== Liver lipids of adult male rats after neonatal bisphenol A exposure, positive mode ==

Male Sprague Dawley rat pups were given bisphenol A (50 µg/kg in sesame oil) or sesame oil alone by mouth on postnatal days 1, 3 and 5. Their livers were collected at 70 days of age and profiled by reversed-phase LC-MS lipidomics in positive ion mode. Bisphenol A is an oestrogen-mimicking endocrine disruptor, and this early exposure is thought to reprogram the liver epigenome. The rats were kept on a standard phytoestrogen-reduced chow, not a Western-style diet.

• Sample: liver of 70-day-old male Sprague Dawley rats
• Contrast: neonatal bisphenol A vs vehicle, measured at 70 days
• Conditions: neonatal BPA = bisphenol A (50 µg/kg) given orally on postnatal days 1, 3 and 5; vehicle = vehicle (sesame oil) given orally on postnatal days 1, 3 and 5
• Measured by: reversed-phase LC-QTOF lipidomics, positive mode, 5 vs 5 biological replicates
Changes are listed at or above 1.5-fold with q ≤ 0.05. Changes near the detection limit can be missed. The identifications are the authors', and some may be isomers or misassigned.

Of 105 compounds tested, 2 were higher and 9 lower in “neonatal BPA” than in “vehicle”.

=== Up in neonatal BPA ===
DG 40:2: 2.8x; TG 58:2: 1.8x.

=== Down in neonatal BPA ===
TG 55:2: 14x; TG 60:13: 3.3x; TG 60:12: 3x; TG 62:13: 2.5x; TG 60:11: 2.2x; TG 58:11: 2.2x; TG 58:10: 2.2x; TG 56:9: 2.1x; TG 56:10: 1.8x.

Most of the lower species are very highly unsaturated triglycerides, such as TG 60:13, 60:12, 62:13 and 58:11. Species like these typically carry long-chain polyunsaturated fatty acids such as 22:6. Eleven of the 105 detected lipids pass the test, and the largest fold change falls on the odd-chain, low-abundance TG 55:2.